**RHTO_01678 (Uncharacterized protein) in Rhodotorula toruloides [M7XN47]**

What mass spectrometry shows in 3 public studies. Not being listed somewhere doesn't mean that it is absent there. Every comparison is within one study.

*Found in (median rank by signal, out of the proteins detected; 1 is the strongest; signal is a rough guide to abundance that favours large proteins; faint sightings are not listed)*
- cultured cells: rank 1800 of 2800 (3 studies, 1400 to 2000)

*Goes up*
- Rhodotorula toruloides cells grown on xylose in batch bioreactors; 120 h stationary phase vs 48 h exponential phase: 4.2x (n=3)
- Rhodotorula toruloides cells grown on xylose in batch bioreactors; 168 h late stationary phase vs 48 h exponential phase: 4.6x (n=3)